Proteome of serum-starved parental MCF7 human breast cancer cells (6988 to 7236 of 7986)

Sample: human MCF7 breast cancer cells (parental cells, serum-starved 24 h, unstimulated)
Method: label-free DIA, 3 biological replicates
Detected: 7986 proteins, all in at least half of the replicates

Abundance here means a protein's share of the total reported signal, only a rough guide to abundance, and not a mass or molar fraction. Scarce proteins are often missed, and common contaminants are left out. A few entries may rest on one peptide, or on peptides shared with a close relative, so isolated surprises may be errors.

| gene | protein name | abundance (ppm) | found in |
| --- | --- | --- | --- |
| TTC9 | Tetratricopeptide repeat protein 9A | 2.3 | 3/3 |
| BIRC5 | Baculoviral IAP repeat-containing protein 5 | 2.3 | 3/3 |
| FAM76A | Protein FAM76A | 2.3 | 3/3 |
| USP25 | Ubiquitin carboxyl-terminal hydrolase 25 | 2.3 | 3/3 |
| DPYSL5 | Dihydropyrimidinase-related protein 5 | 2.3 | 3/3 |
| QSER1 | Glutamine and serine-rich protein 1 | 2.3 | 3/3 |
| PANK2 | Pantothenate kinase 2, mitochondrial | 2.3 | 3/3 |
| PWWP2B | PWWP domain-containing protein 2B | 2.3 | 3/3 |
| TAB3 | TGF-beta-activated kinase 1 and MAP3K7-binding protein 3 | 2.3 | 3/3 |
| TTC12 | Tetratricopeptide repeat protein 12 | 2.3 | 3/3 |
| KAT6B | Histone acetyltransferase KAT6B | 2.3 | 3/3 |
| TVP23B | Golgi apparatus membrane protein TVP23 homolog B | 2.3 | 3/3 |
| NEK6 | Serine/threonine-protein kinase Nek6 | 2.3 | 3/3 |
| CCND3 | G1/S-specific cyclin-D3 | 2.2 | 3/3 |
| PHLDB3 | Pleckstrin homology-like domain family B member 3 | 2.2 | 2/3 |
| TMC4 | Voltage-gated chloride channel TMC4 | 2.2 | 2/3 |
| VPS9D1 | VPS9 domain-containing protein 1 | 2.2 | 3/3 |
| UBN1 | Ubinuclein-1 | 2.2 | 3/3 |
| CCDC120 | Coiled-coil domain-containing protein 120 | 2.2 | 3/3 |
| PLEKHA7 | Pleckstrin homology domain-containing family A member 7 | 2.2 | 3/3 |
| ZNF740 | Zinc finger protein 740 | 2.2 | 3/3 |
| SIX5 | Homeobox protein SIX5 | 2.2 | 3/3 |
| GTPBP2 | GTP-binding protein 2 | 2.2 | 3/3 |
| RAB3A | Ras-related protein Rab-3A | 2.2 | 3/3 |
| MFSD3 | Major facilitator superfamily domain-containing protein 3 | 2.2 | 3/3 |
| PRICKLE3 | Prickle planar cell polarity protein 3 | 2.2 | 3/3 |
| TNRC18 | Trinucleotide repeat-containing gene 18 protein | 2.2 | 3/3 |
| CENPO | Centromere protein O | 2.2 | 3/3 |
| MNT | Max-binding protein MNT | 2.2 | 3/3 |
| XYLB | Xylulose kinase | 2.2 | 3/3 |
| ZBTB7B | Zinc finger and BTB domain-containing protein 7B | 2.2 | 3/3 |
| BNIP3 | BCL2/adenovirus E1B 19 kDa protein-interacting protein 3 | 2.2 | 3/3 |
| SLC25A16 | Solute carrier family 25 member 16 | 2.2 | 3/3 |
| HPS5 | BLOC-2 complex member HPS5 | 2.2 | 3/3 |
| PTOV1 | Prostate tumor-overexpressed gene 1 protein | 2.2 | 3/3 |
| GID4 | Glucose-induced degradation protein 4 homolog | 2.2 | 3/3 |
| ZNG1B | Zinc-regulated GTPase metalloprotein activator 1B | 2.2 | 3/3 |
| ANAPC11 | Anaphase-promoting complex subunit 11 | 2.2 | 3/3 |
| FAM53C | Protein FAM53C | 2.2 | 3/3 |
| DIS3L | DIS3-like exonuclease 1 | 2.2 | 3/3 |
| CLEC16A | Protein CLEC16A | 2.2 | 3/3 |
| CHFR | E3 ubiquitin-protein ligase CHFR | 2.2 | 3/3 |
| HOMER2 | Homer protein homolog 2 | 2.2 | 3/3 |
| ICE2 | Little elongation complex subunit 2 | 2.2 | 3/3 |
| SPIN4 | Spindlin-4 | 2.2 | 3/3 |
| WDSUB1 | WD repeat, SAM and U-box domain-containing protein 1 | 2.2 | 3/3 |
| SLC6A9 | Sodium- and chloride-dependent glycine transporter 1 | 2.2 | 3/3 |
| PTPN12 | Tyrosine-protein phosphatase non-receptor type 12 | 2.2 | 3/3 |
| KANK2 | KN motif and ankyrin repeat domain-containing protein 2 | 2.2 | 3/3 |
| MAD2L2 | Mitotic spindle assembly checkpoint protein MAD2B | 2.2 | 3/3 |
| SPPL2B | Signal peptide peptidase-like 2B | 2.2 | 3/3 |
| RAB39B | Ras-related protein Rab-39B | 2.2 | 3/3 |
| IGSF9 | Protein turtle homolog A | 2.2 | 3/3 |
| NBR1 | Next to BRCA1 gene 1 protein | 2.1 | 3/3 |
| NCOA4 | Nuclear receptor coactivator 4 | 2.1 | 3/3 |
| DTL | Denticleless protein homolog | 2.1 | 3/3 |
| KLHL25 | Kelch-like protein 25 | 2.1 | 3/3 |
| MAP3K3 | Mitogen-activated protein kinase kinase kinase 3 | 2.1 | 3/3 |
| PLEKHA4 | Pleckstrin homology domain-containing family A member 4 | 2.1 | 3/3 |
| PABIR2 | PABIR family member 2 | 2.1 | 3/3 |
| PPP1R15B | Protein phosphatase 1 regulatory subunit 15B | 2.1 | 3/3 |
| C16orf87 | UPF0547 protein C16orf87 | 2.1 | 3/3 |
| FASTKD1 | FAST kinase domain-containing protein 1, mitochondrial | 2.1 | 3/3 |
| MED13L | Mediator of RNA polymerase II transcription subunit 13-like | 2.1 | 3/3 |
| ORC6 | Origin recognition complex subunit 6 | 2.1 | 3/3 |
| FBXW8 | F-box/WD repeat-containing protein 8 | 2.1 | 2/3 |
| HDAC8 | Histone deacetylase 8 | 2.1 | 3/3 |
| SPTSSB | Serine palmitoyltransferase small subunit B | 2.1 | 2/3 |
| SNX21 | Sorting nexin-21 | 2.1 | 3/3 |
| DDX60 | Probable ATP-dependent RNA helicase DDX60 | 2.1 | 3/3 |
| NUDT4 | Diphosphoinositol polyphosphate phosphohydrolase 2 | 2.1 | 3/3 |
| TAF13 | Transcription initiation factor TFIID subunit 13 | 2.1 | 3/3 |
| TCEA3 | Transcription elongation factor A protein 3 | 2.1 | 3/3 |
| PCSK1N | ProSAAS | 2.1 | 3/3 |
| ZNF580 | Zinc finger protein 580 | 2.1 | 3/3 |
| KCTD21 | BTB/POZ domain-containing protein KCTD21 | 2.1 | 3/3 |
| ALG3 | Dol-P-Man:Man(5)GlcNAc(2)-PP-Dol alpha-1,3-mannosyltransferase | 2.1 | 3/3 |
| TANGO6 | Transport and Golgi organization protein 6 homolog | 2.1 | 3/3 |
| ARHGAP5 | Rho GTPase-activating protein 5 | 2.1 | 3/3 |
| STIM2 | Stromal interaction molecule 2 | 2.1 | 3/3 |
| ZKSCAN8 | Zinc finger protein with KRAB and SCAN domains 8 | 2.1 | 3/3 |
| RAB40C | Ras-related protein Rab-40C | 2.1 | 3/3 |
| MBNL2 | Muscleblind-like protein 2 | 2.1 | 3/3 |
| PEMT | Phosphatidylethanolamine N-methyltransferase | 2.1 | 3/3 |
| ZNF385B | Zinc finger protein 385B | 2.1 | 3/3 |
| SYTL4 | Synaptotagmin-like protein 4 | 2.1 | 3/3 |
| FHIP2B | FHF complex subunit HOOK-interacting protein 2B | 2.1 | 3/3 |
| CYP2C18 | Cytochrome P450 2C18 | 2.1 | 2/3 |
| ZNHIT1 | Zinc finger HIT domain-containing protein 1 | 2 | 3/3 |
| DTNB | Dystrobrevin beta | 2 | 3/3 |
| KDM3A | Lysine-specific demethylase 3A | 2 | 3/3 |
| MDM4 | Protein Mdm4 | 2 | 3/3 |
| STK16 | Serine/threonine-protein kinase 16 | 2 | 3/3 |
| ASPM | Abnormal spindle-like microcephaly-associated protein | 2 | 3/3 |
| RAPGEF1 | Rap guanine nucleotide exchange factor 1 | 2 | 3/3 |
| DNAJC14 | DnaJ homolog subfamily C member 14 | 2 | 3/3 |
| FAM66E | Putative protein FAM66E | 2 | 3/3 |
| GPRASP2 | G-protein coupled receptor-associated sorting protein 2 | 2 | 3/3 |
| MAN2A2 | Alpha-mannosidase 2x | 2 | 3/3 |
| ELP5 | Elongator complex protein 5 | 2 | 3/3 |
| SLC5A8 | Sodium-coupled monocarboxylate transporter 1 | 2 | 3/3 |
| ANTXR1 | Anthrax toxin receptor 1 | 2 | 3/3 |
| ALAS1 | 5-aminolevulinate synthase, non-specific, mitochondrial | 2 | 3/3 |
| GRAMD1A | Protein Aster-A | 2 | 3/3 |
| MEX3C | RNA-binding E3 ubiquitin-protein ligase MEX3C | 2 | 2/3 |
| ZDHHC12 | Palmitoyltransferase ZDHHC12 | 2 | 3/3 |
| PRR14L | Protein PRR14L | 2 | 3/3 |
| ATF1 | Cyclic AMP-dependent transcription factor ATF-1 | 2 | 3/3 |
| MED12L | Mediator of RNA polymerase II transcription subunit 12-like protein | 2 | 3/3 |
| NRP1 | Neuropilin-1 | 2 | 3/3 |
| FANCG | Fanconi anemia group G protein | 2 | 3/3 |
| WDR83 | WD repeat domain-containing protein 83 | 2 | 3/3 |
| AKR1B10 | Aldo-keto reductase family 1 member B10 | 2 | 3/3 |
| CACNB3 | Voltage-dependent L-type calcium channel subunit beta-3 | 2 | 3/3 |
| OFD1 | Centriole and centriolar satellite protein OFD1 | 2 | 3/3 |
| DOCK6 | Dedicator of cytokinesis protein 6 | 2 | 3/3 |
| ESCO2 | N-acetyltransferase ESCO2 | 2 | 3/3 |
| SFT2D2 | Vesicle transport protein SFT2B | 2 | 3/3 |
| CYP4F22 | Ultra-long-chain fatty acid omega-hydroxylase | 2 | 3/3 |
| SLC17A5 | Sialin | 2 | 3/3 |
| ESPL1 | Separin | 2 | 3/3 |
| RAP1GAP | Rap1 GTPase-activating protein 1 | 2 | 3/3 |
| KIF12 | Kinesin-like protein KIF12 | 2 | 3/3 |
| SYTL5 | Synaptotagmin-like protein 5 | 2 | 3/3 |
| NBEAL1 | Neurobeachin-like protein 1 | 2 | 3/3 |
| ITFG2 | KICSTOR complex protein ITFG2 | 2 | 3/3 |
| WDR83OS | PAT complex subunit Asterix | 2 | 2/3 |
| PFKFB4 | 6-phosphofructo-2-kinase/fructose-2,6-bisphosphatase 4 | 2 | 3/3 |
| C1QTNF3 | Complement C1q tumor necrosis factor-related protein 3 | 2 | 2/3 |
| TMC5 | Transmembrane channel-like protein 5 | 2 | 2/3 |
| CERS4 | Ceramide synthase 4 | 2 | 3/3 |
| PRKCE | Protein kinase C epsilon type | 2 | 3/3 |
| MAPKAPK5 | MAP kinase-activated protein kinase 5 | 2 | 3/3 |
| PHYH | Phytanoyl-CoA dioxygenase, peroxisomal | 1.9 | 3/3 |
| TSC1 | Hamartin | 1.9 | 3/3 |
| SEMA3C | Semaphorin-3C | 1.9 | 3/3 |
| SIPA1L3 | Signal-induced proliferation-associated 1-like protein 3 | 1.9 | 3/3 |
| MAP4K4 | Mitogen-activated protein kinase kinase kinase kinase 4 | 1.9 | 3/3 |
| ZNF292 | Zinc finger protein 292 | 1.9 | 3/3 |
| ZC3H3 | Zinc finger CCCH domain-containing protein 3 | 1.9 | 3/3 |
| IDS | Iduronate 2-sulfatase | 1.9 | 2/3 |
| RCHY1 | RING finger and CHY zinc finger domain-containing protein 1 | 1.9 | 3/3 |
| C11orf52 | Uncharacterized protein C11orf52 | 1.9 | 3/3 |
| NRCAM | Neuronal cell adhesion molecule | 1.9 | 3/3 |
| SLC29A3 | Equilibrative nucleoside transporter 3 | 1.9 | 3/3 |
| MBTPS1 | Membrane-bound transcription factor site-1 protease | 1.9 | 3/3 |
| FBXO17 | F-box only protein 17 | 1.9 | 3/3 |
| KIF13A | Kinesin-like protein KIF13A | 1.9 | 3/3 |
| TMCC1 | Transmembrane and coiled-coil domains protein 1 | 1.9 | 3/3 |
| PDE5A | cGMP-specific 3',5'-cyclic phosphodiesterase | 1.9 | 3/3 |
| ABHD18 | Protein ABHD18 | 1.9 | 3/3 |
| ZNF664 | Zinc finger protein 664 | 1.9 | 3/3 |
| TRAF3IP1 | TRAF3-interacting protein 1 | 1.9 | 3/3 |
| POLK | DNA polymerase kappa | 1.9 | 3/3 |
| KMT5C | Histone-lysine N-methyltransferase KMT5C | 1.9 | 3/3 |
| LMBRD1 | Lysosomal cobalamin transport escort protein LMBD1 | 1.9 | 3/3 |
| PKNOX1 | Homeobox protein PKNOX1 | 1.9 | 2/3 |
| ATXN7 | Ataxin-7 | 1.9 | 3/3 |
| ZNF608 | Zinc finger protein 608 | 1.9 | 3/3 |
| TRIM2 | Tripartite motif-containing protein 2 | 1.9 | 2/3 |
| ZNF444 | Zinc finger protein 444 | 1.9 | 2/3 |
| RMI1 | RecQ-mediated genome instability protein 1 | 1.9 | 3/3 |
| R3HCC1 | R3H and coiled-coil domain-containing protein 1 | 1.9 | 3/3 |
| TUBGCP5 | Gamma-tubulin complex component 5 | 1.9 | 3/3 |
| PIP5K1C | Phosphatidylinositol 4-phosphate 5-kinase type-1 gamma | 1.9 | 3/3 |
| TEN1 | CST complex subunit TEN1 | 1.9 | 3/3 |
| PER1 | Period circadian protein homolog 1 | 1.9 | 3/3 |
| WWP1 | NEDD4-like E3 ubiquitin-protein ligase WWP1 | 1.9 | 3/3 |
| RASAL2 | Ras GTPase-activating protein nGAP | 1.9 | 3/3 |
| SLC25A52/SLC25A51 | Mitochondrial nicotinamide adenine dinucleotide transporter SLC25A52 | 1.9 | 3/3 |
| SLC25A28 | Mitoferrin-2 | 1.9 | 2/3 |
| RIPOR1 | Rho family-interacting cell polarization regulator 1 | 1.9 | 2/3 |
| DTWD1 | tRNA-uridine aminocarboxypropyltransferase 1 | 1.9 | 3/3 |
| BRD10 | Uncharacterized bromodomain-containing protein 10 | 1.9 | 2/3 |
| FGFR1OP2 | FGFR1 oncogene partner 2 | 1.9 | 3/3 |
| INPP5A | Inositol polyphosphate-5-phosphatase A | 1.9 | 3/3 |
| PSEN1 | Presenilin-1 | 1.9 | 3/3 |
| TMEM183A | Transmembrane protein 183A | 1.9 | 3/3 |
| FADS3 | Fatty acid desaturase 3 | 1.9 | 3/3 |
| KIF20B | Kinesin-like protein KIF20B | 1.9 | 3/3 |
| PRR15L | Proline-rich protein 15-like protein | 1.9 | 3/3 |
| PBX2 | Pre-B-cell leukemia transcription factor 2 | 1.8 | 3/3 |
| NAALADL2 | Inactive N-acetylated-alpha-linked acidic dipeptidase-like protein 2 | 1.8 | 3/3 |
| KLF13 | Krueppel-like factor 13 | 1.8 | 3/3 |
| AIG1 | Androgen-induced gene 1 protein | 1.8 | 2/3 |
| TIMM8B | Mitochondrial import inner membrane translocase subunit Tim8 B | 1.8 | 3/3 |
| SUCO | SUN domain-containing ossification factor | 1.8 | 3/3 |
| HECA | Headcase protein homolog | 1.8 | 3/3 |
| SLC16A7 | Monocarboxylate transporter 2 | 1.8 | 3/3 |
| OBSL1 | Obscurin-like protein 1 | 1.8 | 3/3 |
| SDC2 | Syndecan-2 | 1.8 | 3/3 |
| SNRNP35 | U11/U12 small nuclear ribonucleoprotein 35 kDa protein | 1.8 | 3/3 |
| SMURF2 | E3 ubiquitin-protein ligase SMURF2 | 1.8 | 3/3 |
| EDN3 | Endothelin-3 | 1.8 | 3/3 |
| PLXNB1 | Plexin-B1 | 1.8 | 3/3 |
| CLK1 | Dual specificity protein kinase CLK1 | 1.8 | 3/3 |
| TRMT10A | tRNA methyltransferase 10 homolog A | 1.8 | 3/3 |
| SUV39H1 | Histone-lysine N-methyltransferase SUV39H1 | 1.8 | 3/3 |
| CALHM2 | Calcium homeostasis modulator protein 2 | 1.8 | 3/3 |
| LYRM1 | LYR motif-containing protein 1 | 1.8 | 3/3 |
| SNAPC3 | snRNA-activating protein complex subunit 3 | 1.8 | 3/3 |
| PTPN3 | Tyrosine-protein phosphatase non-receptor type 3 | 1.8 | 3/3 |
| GAB2 | GRB2-associated-binding protein 2 | 1.8 | 2/3 |
| L1CAM | Neural cell adhesion molecule L1 | 1.8 | 3/3 |
| PRR5 | Proline-rich protein 5 | 1.8 | 3/3 |
| OPTN | Optineurin | 1.8 | 3/3 |
| TCF3 | Transcription factor E2-alpha | 1.8 | 3/3 |
| CCDC126 | Coiled-coil domain-containing protein 126 | 1.8 | 3/3 |
| TECPR1 | Tectonin beta-propeller repeat-containing protein 1 | 1.8 | 2/3 |
| VIL1 | Villin-1 | 1.8 | 3/3 |
| SLCO4A1 | Solute carrier organic anion transporter family member 4A1 | 1.8 | 3/3 |
| ZDHHC18 | Palmitoyltransferase ZDHHC18 | 1.8 | 3/3 |
| SRF | Serum response factor | 1.8 | 3/3 |
| SARAF | Store-operated calcium entry-associated regulatory factor | 1.8 | 3/3 |
| TNFRSF10A | Tumor necrosis factor receptor superfamily member 10A | 1.8 | 3/3 |
| PRAG1 | Inactive tyrosine-protein kinase PRAG1 | 1.8 | 3/3 |
| SMIM26 | Small integral membrane protein 26 | 1.8 | 3/3 |
| ZNF652 | Zinc finger protein 652 | 1.8 | 3/3 |
| LIMD2 | LIM domain-containing protein 2 | 1.8 | 3/3 |
| DDHD2 | Triacylglycerol hydrolase DDHD2 | 1.8 | 3/3 |
| DCBLD2 | Discoidin, CUB and LCCL domain-containing protein 2 | 1.8 | 3/3 |
| ANKRD13D | Ankyrin repeat domain-containing protein 13D | 1.8 | 3/3 |
| POFUT2 | GDP-fucose protein O-fucosyltransferase 2 | 1.7 | 3/3 |
| PRRT3 | Proline-rich transmembrane protein 3 | 1.7 | 3/3 |
| FGGY | FGGY carbohydrate kinase domain-containing protein | 1.7 | 3/3 |
| PTTG1/PTTG2 | Securin | 1.7 | 3/3 |
| GULP1 | PTB domain-containing engulfment adapter protein 1 | 1.7 | 3/3 |
| CDCA2 | Cell division cycle-associated protein 2 | 1.7 | 3/3 |
| ZFP64 | Zinc finger protein 64 | 1.7 | 3/3 |
| CYP4F11 | Cytochrome P450 4F11 | 1.7 | 3/3 |
| BCAR3 | Breast cancer anti-estrogen resistance protein 3 | 1.7 | 3/3 |
| BNIP3L | BCL2/adenovirus E1B 19 kDa protein-interacting protein 3-like | 1.7 | 3/3 |
| SLC9A7 | Sodium/hydrogen exchanger 7 | 1.7 | 2/3 |
| ZNF865 | Zinc finger protein 865 | 1.7 | 3/3 |
| RALGAPA2 | Ral GTPase-activating protein subunit alpha-2 | 1.7 | 3/3 |
| TMEM231 | Transmembrane protein 231 | 1.7 | 3/3 |
| LCP1 | Plastin-2 | 1.7 | 3/3 |
| SENP8 | Sentrin-specific protease 8 | 1.7 | 3/3 |
| ZMAT2 | Zinc finger matrin-type protein 2 | 1.7 | 3/3 |
| FBXO11 | F-box only protein 11 | 1.7 | 3/3 |
| SHANK2 | SH3 and multiple ankyrin repeat domains protein 2 | 1.7 | 3/3 |
| RHBDF1 | Inactive rhomboid protein 1 | 1.7 | 3/3 |
| LSM10 | U7 snRNA-associated Sm-like protein LSm10 | 1.7 | 3/3 |
| TRAF7 | E3 ubiquitin-protein ligase TRAF7 | 1.7 | 3/3 |
| CENPV | Centromere protein V | 1.7 | 3/3 |
| GABPB2 | GA-binding protein subunit beta-2 | 1.7 | 3/3 |
| CD302 | CD302 antigen | 1.7 | 3/3 |
| PIAS1 | E3 SUMO-protein ligase PIAS1 | 1.7 | 3/3 |
| TRAPPC14 | Trafficking protein particle complex subunit 14 | 1.7 | 3/3 |